## TG 16:1_18:0_18:1

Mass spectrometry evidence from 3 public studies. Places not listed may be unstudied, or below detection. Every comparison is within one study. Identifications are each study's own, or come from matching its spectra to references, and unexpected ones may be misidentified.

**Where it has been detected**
• dedifferentiated liposarcoma cells (Homo sapiens)	1 study
• blood serum (Homo sapiens)	1 study
• blood plasma (Mus musculus)	1 study